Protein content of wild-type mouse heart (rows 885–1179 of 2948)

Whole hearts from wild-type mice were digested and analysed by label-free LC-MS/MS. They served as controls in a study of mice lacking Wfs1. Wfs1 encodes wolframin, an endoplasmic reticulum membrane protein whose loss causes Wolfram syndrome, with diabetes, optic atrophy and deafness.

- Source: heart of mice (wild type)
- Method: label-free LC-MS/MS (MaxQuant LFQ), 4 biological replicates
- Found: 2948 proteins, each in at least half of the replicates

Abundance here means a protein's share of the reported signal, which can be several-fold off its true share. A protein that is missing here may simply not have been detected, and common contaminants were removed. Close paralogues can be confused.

Rank	Symbol	Name	Share (ppm)
885	Mlip	Muscular LMNA-interacting protein	47
886	Anp32a	Acidic leucine-rich nuclear phosphoprotein 32 family member A	47
887	Coq10a	Coenzyme Q-binding protein COQ10 homolog B, mitochondrial	47
888	Anxa4	Annexin A4	47
889	Txnrd1	Thioredoxin reductase 1, cytoplasmic	47
890	Cops2	COP9 signalosome complex subunit 2	47
891	Ube2v2	Ubiquitin-conjugating enzyme E2 variant 2	47
892	Itih4	Inter alpha-trypsin inhibitor, heavy chain 4	46
893	Rps15	Small ribosomal subunit protein uS19	46
894	Actr3	Actin-related protein 3	46
895	Abracl	Costars family protein ABRACL	46
896	Higd1a	HIG1 domain family member 1A, mitochondrial	46
897	Hagh	Hydroxyacylglutathione hydrolase, mitochondrial	46
898	Tom1	Target of Myb1 membrane trafficking protein	46
899	Rpl23a	Large ribosomal subunit protein uL23	46
900	Hspb8	Heat shock protein beta-8	46
901	Tomm22	Mitochondrial import receptor subunit TOM22 homolog	46
902	Sfpq	Splicing factor, proline- and glutamine-rich	46
903	Gpx4	Phospholipid hydroperoxide glutathione peroxidase GPX4	46
904	Kars1	Lysine--tRNA ligase	46
905	Ndufaf4	NADH dehydrogenase [ubiquinone] 1 alpha subcomplex assembly factor 4	46
906	Comt	Catechol O-methyltransferase	45
907	Rpl10a	Large ribosomal subunit protein uL1	45
908	Aldh7a1	Alpha-aminoadipic semialdehyde dehydrogenase	45
909	Eloc	Elongin-C	45
910	Ptprz1	Receptor-type tyrosine-protein phosphatase zeta	45
911	Tpp2	Tripeptidyl-peptidase 2	44
912	Vwa5a	von Willebrand factor A domain-containing protein 5A	44
913	Cmpk1	UMP-CMP kinase	44
914	Rpl11	Large ribosomal subunit protein uL5	44
915	Eif4g1	Eukaryotic translation initiation factor 4 gamma 1	44
916	Timm10	Mitochondrial import inner membrane translocase subunit Tim10	44
917	Slc2a4	Solute carrier family 2, facilitated glucose transporter member 4	44
918	Ppp2r2a	Serine/threonine-protein phosphatase 2A 55 kDa regulatory subunit B alpha isoform	44
919	Slc27a1	Long-chain fatty acid transport protein 1	44
920	Ctnnb1	Catenin beta-1	44
921	Fkbp4	Peptidyl-prolyl cis-trans isomerase FKBP4	43
922	Eml2	Echinoderm microtubule-associated protein-like 2	43
923	Pygl	Glycogen phosphorylase, liver form	43
924	Bckdk	Branched-chain alpha-ketoacid dehydrogenase kinase	43
925	Ywhaq	14-3-3 protein theta	43
926	Aspn	Asporin	43
927	Bend5	BEN domain-containing protein 5	43
928	Adh1	Alcohol dehydrogenase 1	43
929	Msra	Mitochondrial peptide methionine sulfoxide reductase	43
930	Aldh1a1	Aldehyde dehydrogenase 1A1	43
931	Slc16a1	Monocarboxylate transporter 1	43
932	Abcb10	ATP-binding cassette sub-family B member 10, mitochondrial	43
933	Psmd14	26S proteasome non-ATPase regulatory subunit 14	42
934	Rpl35	Large ribosomal subunit protein uL29	42
935	Col15a1	Collagen alpha-1(XV) chain	42
936	Gpx1	Glutathione peroxidase 1	42
937	G3bp1	Ras GTPase-activating protein-binding protein 1	42
938	Tcap	Telethonin	42
939	Rps11	Small ribosomal subunit protein uS17	42
940	Echdc3	Enoyl-CoA hydratase domain-containing protein 3, mitochondrial	42
941	Pacsin2	Protein kinase C and casein kinase substrate in neurons protein 2	42
942	Ap2m1	AP-2 complex subunit mu	42
943	Serhl	Serine hydrolase-like protein	42
944	Impa1	Inositol monophosphatase 1	42
945	Itga7	Integrin alpha-7	42
946	Timm50	Mitochondrial import inner membrane translocase subunit TIM50	41
947	Psmb4	Proteasome subunit beta type-4	41
948	Pmpcb	Mitochondrial-processing peptidase subunit beta	41
949	Cacna2d1	Voltage-dependent calcium channel subunit alpha-2/delta-1	41
950	Scrn3	Secernin-3	41
951	Gps1	COP9 signalosome complex subunit 1	41
952	Gk	Glycerol kinase	41
953	Hnrnph1	Heterogeneous nuclear ribonucleoprotein H	41
954	Txnl1	Thioredoxin-like protein 1	41
955	Septin7	Septin-7	41
956	Fxn	Frataxin, mitochondrial	41
957	Ktn1	Kinectin 1	41
958	Clu	Clusterin	41
959	Nudt2	Bis(5'-nucleosyl)-tetraphosphatase [asymmetrical]	41
960	Hnrnpc	Heterogeneous nuclear ribonucleoproteins C1/C2	40
961	Fah	Fumarylacetoacetase	40
962	Pacsin3	Protein kinase C and casein kinase II substrate protein 3	40
963	Mfap5	Microfibrillar-associated protein 5	40
964	Vars1	Valine--tRNA ligase	40
965	Tmem65	Transmembrane protein 65	40
966	Rps26	Small ribosomal subunit protein eS26	40
967	Cap1	Adenylyl cyclase-associated protein 1	40
968	Rpl22	Large ribosomal subunit protein eL22	40
969	Psme2	Proteasome activator complex subunit 2	40
970	Sco1	Protein SCO1 homolog, mitochondrial	40
971	Ddx1	ATP-dependent RNA helicase DDX1	40
972	Vat1	Synaptic vesicle membrane protein VAT-1 homolog	40
973	Rad23b	UV excision repair protein RAD23 homolog B	40
974	Rsu1	Ras suppressor protein 1	39
975	Txn2	Thioredoxin, mitochondrial	39
976	Ddx3y	ATP-dependent RNA helicase DDX3Y	39
977	Map2k1	Dual specificity mitogen-activated protein kinase kinase 1	39
978	Pbxip1	Pre-B-cell leukemia transcription factor-interacting protein 1	39
979	Sumo2	Small ubiquitin-related modifier 2	39
980	Serpinf2	Alpha-2-antiplasmin	39
981	Hccs	Holocytochrome c-type synthase	39
982	Acacb	Acetyl-CoA carboxylase 2	39
983	Palmd	Palmdelphin	39
984	Dpp3	Dipeptidyl peptidase 3	39
985	Dpep1	Dipeptidase 1	39
986	Rpl18a	Large ribosomal subunit protein eL20	39
987	Spryd4	SPRY domain-containing protein 4	39
988	Nedd4	E3 ubiquitin-protein ligase NEDD4	39
989	Osbp	Oxysterol-binding protein 1	38
990	Art3	Ecto-ADP-ribosyltransferase 3	38
991	Acsf2	Medium-chain acyl-CoA ligase ACSF2, mitochondrial	38
992	Q8VE95	UPF0598 protein C8orf82 homolog	38
993	Fxr1	RNA-binding protein FXR1	38
994	Tubb2a	Tubulin beta-2A chain	38
995	Rtcb	RNA-splicing ligase RtcB homolog	38
996	Smpx	Small muscular protein	38
997	Ddx5	Probable ATP-dependent RNA helicase DDX5	37
998	Cand1	Cullin-associated NEDD8-dissociated protein 1	37
999	Oplah	5-oxoprolinase	37
1000	Pm20d2	Xaa-Arg dipeptidase	37
1001	Iba57	Iron-sulfur cluster assembly factor IBA57, mitochondrial	37
1002	Grb2	Growth factor receptor-bound protein 2	37
1003	Rplp1	Large ribosomal subunit protein P1	37
1004	Ighm	Immunoglobulin heavy constant mu	37
1005	Apoh	Beta-2-glycoprotein 1	37
1006	Mvp	Major vault protein	37
1007	Cab39	Calcium-binding protein 39	37
1008	Rab21	Ras-related protein Rab-21	37
1009	Clpp	ATP-dependent Clp protease proteolytic subunit, mitochondrial	37
1010	Arpc2	Actin-related protein 2/3 complex subunit 2	36
1011	Opa3	Optic atrophy 3 protein homolog	36
1012	Timm9	Mitochondrial import inner membrane translocase subunit Tim9	36
1013	Map3k20	Mitogen-activated protein kinase kinase kinase 20	36
1014	Etfrf1	Electron transfer flavoprotein regulatory factor 1	36
1015	Ppib	Peptidyl-prolyl cis-trans isomerase B	36
1016	Abcb7	Iron-sulfur clusters transporter ABCB7, mitochondrial	36
1017	Aars1	Alanine--tRNA ligase, cytoplasmic	36
1018	Endog	Endonuclease G, mitochondrial	36
1019	Cul5	Cullin-5	36
1020	Col6a6	Collagen alpha-6(VI) chain	36
1021	Gipc1	PDZ domain-containing protein GIPC1	36
1022	Nedd8	Ubiquitin-like protein NEDD8	36
1023	Nucb1	Nucleobindin-1	36
1024	Tpm4	Tropomyosin alpha-4 chain	36
1025	Ogn	Mimecan	36
1026	Eif3f	Eukaryotic translation initiation factor 3 subunit F	36
1027	Rab1b	Ras-related protein Rab-1B	35
1028	Gls	Glutaminase kidney isoform, mitochondrial	35
1029	Utrn	Utrophin	35
1030	Eif2s3x	Eukaryotic translation initiation factor 2 subunit 3, X-linked	35
1031	Arpc4	Actin-related protein 2/3 complex subunit 4	35
1032	Bpnt1	3'(2'),5'-bisphosphate nucleotidase 1	35
1033	Pura	Transcriptional activator protein Pur-alpha	35
1034	Mtnd1	NADH-ubiquinone oxidoreductase chain 1	35
1035	Gstm7	Glutathione S-transferase Mu 7	35
1036	Lmod2	Leiomodin-2	35
1037	Lyn	Tyrosine-protein kinase Lyn	35
1038	Set	Protein SET	34
1039	Cmbl	Carboxymethylenebutenolidase homolog	34
1040	Cops5	COP9 signalosome complex subunit 5	34
1041	Memo1	Protein MEMO1	34
1042	Aqp1	Aquaporin-1	34
1043	Rpl12	Large ribosomal subunit protein uL11	34
1044	Mix23	Protein MIX23	34
1045	Tuba1a	Tubulin alpha-1A chain	34
1046	Fam136a	Protein FAM136A	34
1047	Sar1b	Small COPII coat GTPase SAR1B	34
1048	Rps20	Small ribosomal subunit protein uS10	34
1049	Isoc1	Isochorismatase domain-containing protein 1	34
1050	Psmd8	26S proteasome non-ATPase regulatory subunit 8	34
1051	Rpl23	Large ribosomal subunit protein uL14	34
1052	Bzw2	eIF5-mimic protein 1	34
1053	Strap	Serine-threonine kinase receptor-associated protein	34
1054	Bpgm	Bisphosphoglycerate mutase	34
1055	Ide	Insulin-degrading enzyme	33
1056	Gspt1	Eukaryotic peptide chain release factor GTP-binding subunit ERF3A	33
1057	Yars1	Tyrosine--tRNA ligase, cytoplasmic	33
1058	Dag1	Dystroglycan 1	33
1059	Tpd52l2	Tumor protein D54	33
1060	Rpn1	Dolichyl-diphosphooligosaccharide--protein glycosyltransferase subunit 1	33
1061	Ncl	Nucleolin	33
1062	Iars1	Isoleucine--tRNA ligase, cytoplasmic	33
1063	Tmem38a	Trimeric intracellular cation channel type A	33
1064	Npm1	Nucleophosmin	33
1065	Shmt2	Serine hydroxymethyltransferase, mitochondrial	33
1066	Cops6	COP9 signalosome complex subunit 6	33
1067	Cdc42	Cell division control protein 42 homolog	33
1068	Pcyox1	Prenylcysteine oxidase 1	33
1069	Cltb	Clathrin light chain B	33
1070	Tfam	Transcription factor A, mitochondrial	33
1071	Dhdh	Trans-1,2-dihydrobenzene-1,2-diol dehydrogenase	33
1072	Vps26a	Vacuolar protein sorting-associated protein 26A	33
1073	Glrx5	Glutaredoxin-related protein 5, mitochondrial	33
1074	Mthfd1	C-1-tetrahydrofolate synthase, cytoplasmic	33
1075	Lama4	Laminin subunit alpha-4	33
1076	Dctn1	Dynactin subunit 1	32
1077	Mtap	S-methyl-5'-thioadenosine phosphorylase	32
1078	Banf1	Barrier-to-autointegration factor	32
1079	Rpl9	Large ribosomal subunit protein uL6	32
1080	Arpc3	Actin-related protein 2/3 complex subunit 3	32
1081	Acp1	Low molecular weight phosphotyrosine protein phosphatase	32
1082	Tomm5	Mitochondrial import receptor subunit TOM5 homolog	32
1083	Rps17	Small ribosomal subunit protein eS17	32
1084	Rpl31	Large ribosomal subunit protein eL31	32
1085	Rps28	Small ribosomal subunit protein eS28	32
1086	Gnas	Guanine nucleotide-binding protein G(s) subunit alpha isoforms short	32
1087	Ghitm	Growth hormone-inducible transmembrane protein	32
1088	Apmap	Adipocyte plasma membrane-associated protein	32
1089	Tmed10	Transmembrane emp24 domain-containing protein 10	32
1090	Pank4	4'-phosphopantetheine phosphatase	32
1091	Serpina1d	Alpha-1-antitrypsin 1-4	31
1092	Pnpt1	Polyribonucleotide nucleotidyltransferase 1, mitochondrial	31
1093	Tuba8	Tubulin alpha-8 chain	31
1094	Igkv4-57	Immunoglobulin kappa variable 4-57	31
1095	Psmd4	26S proteasome non-ATPase regulatory subunit 4	31
1096	Pcbp2	Poly(rC)-binding protein 2	31
1097	Septin2	Septin-2	31
1098	Glul	Glutamine synthetase	31
1099	Mpv17	Mitochondrial inner membrane protein Mpv17	31
1100	Sgcd	Delta-sarcoglycan	31
1101	Rpl24	Large ribosomal subunit protein eL24	31
1102	Agk	Acylglycerol kinase, mitochondrial	31
1103	Bcap31	B-cell receptor-associated protein 31	31
1104	Tbrg4	FAST kinase domain-containing protein 4	31
1105	Plaa	Phospholipase A-2-activating protein	31
1106	Col1a1	Collagen alpha-1(I) chain	31
1107	Cma1	Chymase	30
1108	Flna	Filamin-A	30
1109	Ctbp1	C-terminal-binding protein 1	30
1110	Eno2	Gamma-enolase	30
1111	Pitpna	Phosphatidylinositol transfer protein alpha isoform	30
1112	Ptma	Prothymosin alpha	30
1113	Sord	Sorbitol dehydrogenase	30
1114	Tacc2	Transforming, acidic coiled-coil containing protein 2	30
1115	Nt5dc3	5'-nucleotidase domain-containing protein 3	30
1116	Mup1/Mup18/Mup11	Major urinary protein 1	30
1117	H2az2/H2az1	Histone H2A.V	30
1118	Eif3e	Eukaryotic translation initiation factor 3 subunit E	30
1119	Blvra	Biliverdin reductase A	30
1120	Bcs1l	Mitochondrial chaperone BCS1	30
1121	Nit1	Deaminated glutathione amidase	29
1122	Actr2	Actin-related protein 2	29
1123	Eif3b	Eukaryotic translation initiation factor 3 subunit B	29
1124	Septin8	Septin-8	29
1125	Dnaja4	DnaJ homolog subfamily A member 4	29
1126	Rpl27a	Large ribosomal subunit protein uL15	29
1127	Ppp5c	Serine/threonine-protein phosphatase 5	29
1128	Dhrs11	Dehydrogenase/reductase SDR family member 11	29
1129	Dync1li1	Cytoplasmic dynein 1 light intermediate chain 1	29
1130	Mrrf	Ribosome-recycling factor, mitochondrial	29
1131	S100a6	Protein S100-A6	28
1132	F13a1	Coagulation factor XIII A chain	28
1133	Psmb6	Proteasome subunit beta type-6	28
1134	Arl6ip5	PRA1 family protein 3	28
1135	Get3	ATPase GET3	28
1136	Ppid	Peptidyl-prolyl cis-trans isomerase D	28
1137	Mtco1	Cytochrome c oxidase subunit 1	28
1138	Eif2s1	Eukaryotic translation initiation factor 2 subunit 1	28
1139	Tst	Thiosulfate sulfurtransferase	28
1140	Ube2m	NEDD8-conjugating enzyme Ubc12	28
1141	Ranbp1	Ran-specific GTPase-activating protein	28
1142	Oxsr1	Serine/threonine-protein kinase OSR1	28
1143	Isca2	Iron-sulfur cluster assembly 2 homolog, mitochondrial	28
1144	Ecpas	Proteasome adapter and scaffold protein ECM29	28
1145	S100a4	Protein S100-A4	28
1146	Sgcb	Beta-sarcoglycan	28
1147	Gstt1	Glutathione S-transferase theta-1	28
1148	Crk	Adapter molecule crk	28
1149	Oxnad1	Oxidoreductase NAD-binding domain-containing protein 1	28
1150	Ptges3	Prostaglandin E synthase 3	27
1151	Tmem126a	Transmembrane protein 126A	27
1152	Tango2	Transport and Golgi organization 2 homolog	27
1153	Gpd2	Glycerol-3-phosphate dehydrogenase, mitochondrial	27
1154	Pls3	Plastin-3	27
1155	Ybx1	Y-box-binding protein 1	27
1156	Pdia4	Protein disulfide-isomerase A4	27
1157	Eif3j2/Eif3j1	Eukaryotic translation initiation factor 3 subunit J-B	27
1158	Spg7	Mitochondrial inner membrane m-AAA protease component paraplegin	27
1159	As3mt	Arsenite methyltransferase	27
1160	Apip	Methylthioribulose-1-phosphate dehydratase	27
1161	Napa	Alpha-soluble NSF attachment protein	27
1162	Spta1	Spectrin alpha chain, erythrocytic 1	27
1163	Mtpn	Myotrophin	27
1164	Ndufaf3	NADH dehydrogenase [ubiquinone] 1 alpha subcomplex assembly factor 3	27
1165	Mapk14	Mitogen-activated protein kinase 14	27
1166	Dnajb4	DnaJ homolog subfamily B member 4	27
1167	Eif4e	Eukaryotic translation initiation factor 4E	27
1168	Cryz	Quinone oxidoreductase	27
1169	Tpp1	Tripeptidyl-peptidase 1	27
1170	Fdxr	NADPH:adrenodoxin oxidoreductase, mitochondrial	27
1171	Picalm	Phosphatidylinositol-binding clathrin assembly protein	27
1172	Inhca	Inhibitor of carbonic anhydrase	26
1173	Lars1	Leucine--tRNA ligase, cytoplasmic	26
1174	Bola1	BolA-like protein 1	26
1175	Ahnak2		26
1176	Col4a2	Collagen alpha-2(IV) chain	26
1177	Hspa12b	Heat shock 70 kDa protein 12B	26
1178	Hdhd5	Haloacid dehalogenase-like hydrolase domain-containing 5	26
1179	Xpo1	Exportin-1	26